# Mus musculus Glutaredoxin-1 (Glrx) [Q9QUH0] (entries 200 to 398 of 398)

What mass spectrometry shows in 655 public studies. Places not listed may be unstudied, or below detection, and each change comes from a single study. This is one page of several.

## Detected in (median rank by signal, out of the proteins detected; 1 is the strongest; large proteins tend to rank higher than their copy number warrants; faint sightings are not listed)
- retina: rank 2000 of 4500 (7 studies, 1700 to 2600)
- NIH-3T3 cells: rank 2300 of 5700 (5 studies, 2000 to 4400)
- LM3 cells: rank 2300 of 5800 (1 study)
- ovary: rank 2500 of 6900 (2 studies, 1700 to 3300)
- thoracic aorta: rank 2700 of 7900 (1 study)
- peritoneal mast cells: rank 2100 of 4700 (1 study)
- neural retina: rank 2500 of 6200 (2 studies, 1900 to 3100)
- sublingual gland: rank 2000 of 3900 (1 study)
- peritoneal exudate cells: rank 2200 of 4700 (1 study)
- brain endothelial cells: rank 2400 of 5500 (3 studies, 1800 to 2800)
- lung fibroblasts: rank 2700 of 7100 (1 study)
- mammary tumor cells: rank 1700 of 2800 (2 studies, 1600 to 1700)
- submandibular gland: rank 2000 of 3900 (1 study)
- E0771 cells: rank 2500 of 6000 (1 study)
- blood basophils: rank 2000 of 3700 (1 study)
- thalamus: rank 2400 of 5200 (2 studies, 990 to 3700)
- lung tumor: rank 2500 of 5500 (1 study)
- reprogrammed hepatocytes: rank 2000 of 3800 (1 study)
- embryonic stem cells: rank 2400 of 5100 (16 studies, middle half 1900 to 2700)
- bone marrow monocytes: rank 2100 of 4100 (1 study)
- pancreatic cancer cells: rank 2800 of 7100 (1 study)
- N9 microglia: rank 2700 of 6300 (1 study)
- cortical neurons: rank 2600 of 5800 (6 studies, 1500 to 4200)
- colon (Mus musculus with Citrobacter rodentium): rank 2400 of 4700 (1 study)
- NCU10K cells: rank 2100 of 3600 (1 study)
- gastric epithelial cells: rank 2400 of 4400 (1 study)
- visceral adipose tissue: rank 2900 of 6300 (2 studies, 2200 to 3500)
- gastruloids: rank 2700 of 5000 (1 study)
- lung adenocarcinoma cells: rank 2800 of 5500 (1 study)
- subcutaneous adipose tissue: rank 3000 of 6200 (2 studies, 2000 to 4100)
- CLU177 cells: rank 2500 of 4100 (1 study)
- dorsal root ganglion: rank 3700 of 8800 (2 studies, 3300 to 4000)
- testis: rank 3600 of 8400 (3 studies, 2600 to 4800)
- dentate gyrus: rank 2500 of 3800 (2 studies, 1900 to 3000)
- osteoclasts: rank 2400 of 3400 (1 study)
- skin fibroblasts: rank 3000 of 5400 (1 study)
- cortical astrocytes: rank 3300 of 6500 (1 study)
- cortico-hippocampal neurons: rank 2500 of 3800 (1 study)
- fibroblasts: rank 3700 of 7900 (1 study)
- spinal cord stem cell cultures: rank 2900 of 4900 (1 study)
- Ba/F3 cells: rank 2800 of 4300 (2 studies, 1700 to 3800)
- liver sinusoidal endothelial cells: rank 3400 of 6500 (1 study)
- sperm: rank 2800 of 4200 (1 study)
- T-cell blasts: rank 2800 of 4100 (1 study)
- spinal cord neural stem cells: rank 3200 of 5400 (1 study)
- embryonic cerebral cortex: rank 3400 of 6200 (2 studies, 2300 to 4500)
- kidney medullary cells: rank 2800 of 4200 (1 study)
- LLC cells: rank 3200 of 5500 (1 study)
- adipose tissue: rank 3500 of 6500 (1 study)
- Hepa 1-6 cells: rank 3400 of 6100 (2 studies, 1700 to 5100)
- embryo head: rank 3800 of 7400 (1 study)
- iKras PDAC cells: rank 3200 of 5100 (1 study)
- ML-1 cells: rank 3700 of 7000 (1 study)
- lymph node T cells: rank 3800 of 7000 (1 study)
- head: rank 3600 of 5800 (1 study)
- cortical GFP-negative cells: rank 3200 of 4700 (1 study)
- kidney tubules: rank 3700 of 6100 (2 studies, 3200 to 4100)
- retinal progenitor cells: rank 3300 of 4700 (1 study)
- neocortex: rank 3400 of 5100 (1 study)
- pancreatic epithelial cells: rank 3600 of 5400 (1 study)
- activated B cells: rank 4400 of 7800 (2 studies, 4300 to 4500)
- B16 cells: rank 3800 of 5600 (1 study)
- CGR8 cells: rank 3900 of 6000 (1 study)
- neural stem cells: rank 4300 of 6500 (2 studies, 2300 to 6300)
- primary neurons: rank 5200 of 9200 (1 study)
- hippocampal graft (Homo sapiens with Mus musculus): rank 5000 of 7600 (1 study)

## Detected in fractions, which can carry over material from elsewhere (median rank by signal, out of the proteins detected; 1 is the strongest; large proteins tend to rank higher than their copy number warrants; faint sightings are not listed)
- bone marrow neutrophils, neutrophil extracellular traps: rank 180 of 4600 (1 study)
- bone marrow neutrophils, neutrophil extracellular traps (Mus musculus with SFTS virus): rank 230 of 4200 (1 study)
- bone marrow, cytoplasm: rank 490 of 7300 (1 study)
- skeletal muscle, soluble fraction: rank 380 of 3100 (1 study)
- cortical neuron neurites, neurites: rank 490 of 4500 (1 study)
- bone marrow-derived macrophages, culture medium: rank 320 of 1200 (1 study)
- cytotoxic T cells, culture medium: rank 300 of 1000 (1 study)
- gonadal white adipocytes, culture medium: rank 860 of 6900 (1 study)
- C2C12 cells, cytoplasm: rank 920 of 6900 (1 study)
- cortical neuron soma, soma: rank 890 of 5800 (1 study)
- liver, cytoplasm: rank 1000 of 6600 (1 study)
- hippocampus, cytosol: rank 1200 of 7800 (1 study)
- cerebral cortex, cytosol: rank 1200 of 8200 (1 study)
- inferior colliculus, synaptosome-enriched P2 fraction: rank 950 of 4700 (1 study)
- primary hepatocytes, culture medium: rank 780 of 2900 (1 study)
- hippocampus, synaptosomes: rank 940 of 4000 (2 studies, 780 to 1100)
- lung, nuclear extract: rank 1300 of 7400 (1 study)
- brain, synaptoneurosomes: rank 1100 of 4300 (1 study)
- kidney, nuclear extract: rank 1500 of 7200 (1 study)
- bone marrow, membranes: rank 1900 of 8500 (1 study)
- cerebral cortex, synaptosomes: rank 2400 of 8100 (1 study)

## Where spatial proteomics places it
- cytosol: E14TG2a cells

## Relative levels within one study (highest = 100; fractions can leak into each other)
- spleen 100, lung 48, thymus 30
- late 2-cell embryo 100, late 1-cell embryo 96, MII oocytes 96, 4-cell embryo 89, down to blastocyst 30
- cultured microglia 100, BV-2 cells 35, microglia 33
- skeletal muscle 100, heart 89, liver 82, stomach 60, down to spleen 19
- paw skin 100, dorsal spinal cord 88, sciatic nerve 40, dorsal root ganglion 10
- fractions of neural stem cells: cytosol 100, whole 44
- fractions of 4T1 cells: large extracellular vesicles 100, 2800 g pellet 71, small extracellular vesicles 62, motile vesicles 62, down to blebbisomes 49

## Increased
- secreted proteins in concentrated culture supernatant of mouse 9091 pancreatic cancer cells | trametinib plus nintedanib (3 days) vs untreated | 2.5× (n=3)
- secreted proteins in concentrated culture supernatant of mouse 9091 pancreatic cancer cells | trametinib plus nintedanib (7 days) vs untreated | 2.3× (n=3)
- mouse Ba/F3 pro-B cells expressing JAK2 V617F | Ybx1 shRNA knockdown vs non-targeting shRNA | 1.5× (n=4)
- bone marrow-derived macrophages from mice | LPS (24 h) vs untreated, wild type | 2.3× (n=3)
- bone marrow-derived macrophages from mice | LPS (48 h) vs untreated, wild type | 2.9× (n=3)
- brain of C57BL/6J mice | 4 weeks vs 1 week of age | 2.1× (n=9)
- C2C12 mouse myoblast cells | Zbed6 knockout vs wild type | 1.9×
- 46C mouse embryonic stem cells | 2i + LIF medium vs serum + LIF medium | 1.7× (n=2)
- mouse E14 embryonic stem cells | mTOR inhibitor (48 h) vs untreated | 1.8× (n=3)
- mouse CCE embryonic stem cells | Lsd1 knockout vs wild type | 1.3× (n=4)
- epididymal visceral white adipose tissue of mice | 4 weeks high-fat diet then 4 weeks chow vs 8 weeks regular chow | 1.5× (n=5)
- medium conditioned for 24 h by gonadal white adipose tissue adipocytes from high-fat-diet-fed mice | medium from Atg7 knockout adipocytes vs medium from wild type adipocytes, both on high-fat diet | 1.9× (n=4)
- neutrophils differentiated from mouse Hoxb8 cells for 4 days vs mouse Hoxb8 cell-derived progenitors, before differentiation | day 4 neutrophils vs day 0 progenitors, control cells | 31× (n=3)
- immortalized adult-derived mouse microglial (IMG) cells | LPS (24 h) vs untreated, in wild type cells | 2.2× (n=3)
- immortalized adult-derived mouse microglial (IMG) cells | LPS (24 h) vs untreated, in Kdm5b knockout cells | 2.5× (n=3)
- immortalized bone-marrow-derived macrophages from mice | Pam3CSK4 (100 ng/mL, 6 h) vs untreated | 7.4× (n=3)
- immortalized bone-marrow-derived macrophages from mice | extracellular Kdo2-lipid A (1 ng/mL, 24 h) vs untreated | 3.7× (n=3)
- immortalized bone-marrow-derived macrophages from mice | transfected Kdo2-lipid A (1 ng/mL, 24 h) vs untreated | 3.7× (n=3)
- immortalized bone-marrow-derived macrophages from mice | Pam3CSK4 priming then transfected Kdo2-lipid A vs untreated | 7.9× (n=3)
- immortalized bone-marrow-derived macrophages from mice | Pam3CSK4 priming then transfected lipid IVa vs untreated | 5.3× (n=3)
- mini-gut organoids grown from mouse Lgr5+ intestinal stem cells in Matrigel | differentiated enterocyte-like state (Wnt inhibition with IWP-2) vs crypt-like state (Wnt stimulation with CHIR99021) | 2.6× (n=3)
- mini-gut organoids grown in Matrigel from mouse Lgr5+ intestinal stem cells | differentiated (Wnt inhibition, IWP-2) vs crypt-like (Wnt stimulation, CHIR99021) | 2.6× (n=3)
- small intestinal organoids from VillinCreER T2 Cdk8 flox/flox Cdk19 knockout mice | 4-OHT-induced Cdk8 deletion (Cdk8/19 knockout) vs ethanol vehicle | 1.6× (n=3)
- kidney of C57BL/6J mice | 4 weeks vs 1 week of age | 1.6× (n=10)
- liver of male C57BL/6 mice | NPLC0393 vs no NPLC0393, both with CCl4 | 1.8× (n=3)
- lung of adult male C57BL/6 mice | LPS vs saline control | 1.6× (n=3)
- lung of adult male C57BL/6 mice | LPS plus insulin vs saline control | 1.8× (n=3)
- mouse macrophages in culture | Neisseria OMVs (50 µg/mL, 24 h) vs PBS | 2.5× (n=3)
- cultured primary mouse mast cells | IgE and IL-4 vs untreated | 2× (n=4)
- cultured primary mouse mast cells | IgE and IL-33 vs untreated | 1.6× (n=4)
- cultured primary mouse mast cells | IL-4 and IL-33 vs untreated | 1.9× (n=4)
- cultured primary mouse mast cells | IgE, IL-4 and IL-33 vs untreated | 2.1× (n=4)
- allograft tumors of mouse melanoma cells grown in C57BL/6 mice | Ndufs4 knockout vs non-targeting control | 1.5× (n=4)
- mouse MH22a hepatoma cells | tirapazamine-resistant subline (kept in 5 µM tirapazamine) vs parental line | 1.6× (n=3)
- purified monocytic myeloid-derived suppressor cells differentiated ex vivo from bone marrow of C57BL/6 mice vs ex vivo differentiated bone marrow-derived myeloid cells of C57BL/6 mice cultured in B16F0-MCSF conditioned medium | monocytic MDSC vs TAM | 3.2× (n=3)
- neocortex lysate of CD-1 mice | E15.5 vs E14 | 2.1× (n=3)
- neocortex lysate of CD-1 mice | P0 vs E17 | 2× (n=3)
- oocytes isolated from mouse ovaries | postnatal day 5 vs day 2 | 10× (n=6)
- oocytes isolated from mouse ovaries | postnatal day 10 vs day 5 | 1.7× (n=6)
- oocytes isolated from mouse ovaries | postnatal day 15 vs day 10 | 2.3× (n=6)
- fully grown oocytes of adult mice | metaphase I vs germinal vesicle stage | 2.7× (n=2)
- mouse RAW264.7 macrophage cell line | IFN-γ and LPS (24 h) vs untreated | 4.5× (n=3, technical repeats)
- phagosomes isolated from RAW264.7 mouse macrophages | IFN-γ activation vs resting | quantified only in IFN-γ (n=3)
- RAW264.7-Dox-Cas9 mouse macrophage cells with Cas9 induced by doxycycline | LPS vs untreated, in ROSA control knockout cells | 3.1× (n=3)
- sciatic nerve of C57BL/6J mice | 14-week-old vs 4-week-old females | 1.8× (n=3)
- back skin of adult mice | imiquimod with vehicle gel vs vehicle gel only | 6× (n=6)
- flow-sorted splenic CD4+ T cells from Plasmodium chabaudi-infected mice at day 6 of infection | activated (CD11a-positive) vs control (CD11a-negative) CD4+ T cells, in wild-type mice | 2.3× (n=3)
- flow-sorted splenic CD4+ T cells from Plasmodium chabaudi-infected mice at day 6 of infection | activated (CD11a-positive) vs control (CD11a-negative) CD4+ T cells, in P2rx7 knockout mice | 2.9× (n=3)
- tears of adult female mice | corneal abrasion (18 h) vs basal, in Pax6+/+ mice | 1.5× (n=5)
- testes of adult mice | Mov10l1 conditional knockout vs littermate control | 3× (n=5)

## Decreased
- primary B cells from mouse lymph nodes, activated in culture | LPS + IL-4 stimulation vs naive | 2.2× (n=3)
- primary B cells from mouse lymph nodes | activated vs naive | 2.5× (n=3)
- CD19+ B cells sorted from lymph nodes of adult C57BL/6 mice | LPS and IL-4 (24 h) vs naive | 2.1× (n=3)
- B cells purified from lymph nodes of adult C57BL/6 mice | anti-CD40 + IL-4 (40 h) vs naive | 1.8× (n=3)
- B cells purified from lymph nodes of adult C57BL/6 mice | anti-IgM (40 h) vs naive | 2.7× (n=3)
- B cells purified from lymph nodes of adult C57BL/6 mice | anti-IgM + anti-CD40 (40 h) vs naive | 2.6× (n=3)
- B cells purified from lymph nodes of adult C57BL/6 mice | anti-IgM + anti-CD40 + IL-4 (40 h) vs naive | 2.5× (n=3)
- B cells purified from lymph nodes of adult C57BL/6 mice | anti-IgM + IL-4 (40 h) vs naive | 2.5× (n=3)
- blastocysts from C57BL/6J female x PWK/PhJ male mice, cultured in vitro from 8-cell embryos vs full-grown oocytes of C57BL/6J female mice | blastocyst vs full-grown oocyte | 2.8× (n=2)
- membrane fraction of bone marrow cells from INR leukemic mice co-cultured with bone marrow endothelial cells | Compound 27 Elovl1 inhibitor (7 days) vs vehicle | 3.3× (n=3)
- primary CD4+ T cells from mice transduced with an empty vector | CD3/CD28 activation for 24 h vs non-stimulated, empty vector | 2.4× (n=4)
- primary CD4+ T cells from mice transduced with an empty vector | CD3/CD28 activation for 48 h vs non-stimulated, empty vector | 3.2× (n=4)
- cochleae of male BALB/c mice vs cochleae of adult male BALB/c mice | neonatal vs normal-hearing adult | 2.5× (n=3)
- EpCAM+ colonic epithelial cells sorted from distal colon of C57BL/6 mice | wild-type C. rodentium-attached cells (6 dpi) vs uninfected | 5.7× (n=3)
- EpCAM+ colonic epithelial cells sorted from distal colon of C57BL/6 mice | CRM12 C. rodentium-attached cells (6 dpi) vs uninfected | 4.1× (n=3)
- EpCAM+ colonic epithelial cells sorted from distal colon of C57BL/6 mice | C. rodentium-attached vs non-attached cells, CRM12 infection at 6 dpi | 1.4× (n=3)
- mouse embryonic fibroblasts and early iPSC colonies during reprogramming with Yamanaka factors | CYLD-deficient vs wild-type, day 3 of reprogramming | 3.5× (n=3)
- mouse embryonic fibroblasts and early iPSC colonies during reprogramming with Yamanaka factors | CYLD-deficient vs wild-type, day 4 of reprogramming | 4.6× (n=3)
- mouse embryonic stem cells (E14TG2a) differentiated towards epiblast-like cells | 48 h of epiblast-like cell induction vs untreated | 2.3× (n=4)
- mouse embryonic stem cells (E14TG2a) differentiated towards epiblast-like cells | 72 h of epiblast-like cell induction vs untreated | 3× (n=4)
- mouse E14Tg2a embryonic stem cells | serum/LIF steady state vs 2iL ground state | 3.1× (n=3)
- mouse E14Tg2a embryonic stem cells | epiblast-like stem cells (72 h) vs 2iL ground state | 1.7× (n=3)
- mouse E14Tg2a embryonic stem cells | 2iL to serum/LIF for 3 days vs 2iL | 1.9× (n=3)
- mouse E14Tg2a embryonic stem cells | 2iL to serum/LIF for 7 days vs 2iL | 2.5× (n=3)
- mouse embryonic stem cell-derived gastruloids | 96 h vs 0 h | 2.3× (n=3)
- mouse embryonic stem cell-derived gastruloids | 120 h vs 0 h | 2.8× (n=3)
- mouse embryonic stem cell-derived gastruloids | 72 h vs 0 h | 2.2× (n=3)
- hearts of 26-day-old Bud23 fl/fl mice | Bud23 knockout (Mck-Cre) vs Cre-negative littermate control | 1.8× (n=3)
- immortalized bone-marrow-derived macrophages from mice | extracellular lipid IVa vs extracellular Kdo2-lipid A (1 ng/mL, 24 h) | 3× (n=3)
- intestinal epithelial cells isolated from the colon of mice | wild-type Citrobacter rodentium infection vs uninfected | 2× (n=2)
- mitochondria isolated from liver of adult C3H/HeJ mice | DEN-induced tumor vs saline-treated liver | 4.9× (n=8)
- mitochondria isolated from liver of adult C3H/HeJ mice | DEN-induced tumor vs nontumor tissue of DEN-treated mice | 2.1× (n=9)
- liver of adult male B6129SF1/J mice | Western diet with sugar water vs low-fat control diet | 2.5× (n=10)
- cytoplasmic fraction of livers from 3-month-old C57BL/6 mice | p62 T352A knock-in vs p62 wild type, both with hepatocyte Atg7 knockout | 1.6×
- liver of mice | long-acting glucagon analogue vs vehicle, chow diet | 1.6× (n=4)
- oocyte-like cells (mini-oocytes) induced in culture from mouse embryonic stem cells vs fully grown oocytes collected from ovaries of mice | 4F mini-oocytes (day 21) vs in vivo fully grown oocytes | 2.6× (n=3)
- oocyte-like cells (mini-oocytes) induced in culture from mouse embryonic stem cells vs fully grown oocytes collected from ovaries of mice | 8F mini-oocytes (day 21) vs in vivo fully grown oocytes | 2.3× (n=3)
- naive CD4+ T cells purified from spleens of mice | 24 h activation with anti-CD3/CD28 vs resting, young mice | 2.3× (n=3)
- pancreatic islets of female mice | beta-cell Vps41 knockout vs floxed control | 1.6× (n=3)
- cultured NG2-positive pericytes from mouse skin | siRNA knockdown vs negative control siRNA | 1.6× (n=3)

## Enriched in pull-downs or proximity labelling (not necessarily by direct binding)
- streptavidin pull-downs of V5-FZD4-BioID from mouse bEnd.3 brain endothelial cells vs streptavidin pull-downs of GFP-BioID from mouse bEnd.3 brain endothelial cells | FZD4-BioID pull-down vs GFP-BioID pull-down | quantified only in FZD4 bait (n=2)

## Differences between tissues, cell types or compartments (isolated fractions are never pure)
- extracellular vesicles from mouse 4T1 breast cancer cells | MoVes vs large EVs | 1.9× lower (n=3)
- Mus musculus bone marrow monocytes | CD11b-high vs CD11b-low precursors, both from control mice | 1.6× higher (n=4)
- Mus musculus | brain capillary fraction vs whole brain lysate | quantified only in whole brain (n=4)
- Mus musculus | isolated brain endothelial cells vs full brain tissue | 1.7× lower (n=4)
- Mus musculus | dorsal spinal cord vs dorsal root ganglia | 8.6× higher (n=6)
- Mus musculus | villi vs crypts, both pair-fed | 2.9× higher (n=7)
- Mus musculus nuclear extract | kidney vs liver, ZT4 | 1.5× higher (n=3)
- Mus musculus nuclear extract | kidney vs liver, ZT7 | 1.8× higher (n=3)
- Mus musculus | abscess vs cortex, 4 days post infection | 3.7× higher (n=3)
- Mus musculus | lung vs kidney | quantified only in lung (n=3)
- Mus musculus nuclear extract | lung vs liver, ZT7 | 2.2× higher (n=3)
- Mus musculus | pDC vs cDC1 | 18× lower (n=4)
- Mus musculus | thymus vs spleen | 3.7× lower (n=3)